Canis lupus Clathrin light chain (CLTB)

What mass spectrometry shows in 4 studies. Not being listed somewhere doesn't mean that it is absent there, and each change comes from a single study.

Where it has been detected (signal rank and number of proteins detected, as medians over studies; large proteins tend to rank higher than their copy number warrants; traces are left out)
* SI-6 cells (Canis lupus familiaris with Influenza A virus)  rank 560 of 1300 (1 study)
* MDCK cells (Canis lupus familiaris with Influenza A virus)  rank 620 of 1300 (1 study)
* endothelial colony-forming cells  rank 1700 of 7200 (1 study)

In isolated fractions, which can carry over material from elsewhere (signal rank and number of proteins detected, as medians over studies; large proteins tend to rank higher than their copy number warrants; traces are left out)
* dog uterine stromal cells, extracellular vesicles  rank 420 of 2200 (1 study)

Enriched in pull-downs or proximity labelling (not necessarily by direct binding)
* streptavidin pull-downs of APEX2 proximity-labelled proteins from MDCK-II cells; Pals1-APEX2-EGFP with H2O2 (0 min) vs no-peroxide control: quantified only in Pals1 0 min (n=3)
* streptavidin pull-downs of APEX2 proximity-labelled proteins from MDCK-II cells; Pals1-APEX2-EGFP (0 min) vs NES-APEX2 control: 3.9× (n=4)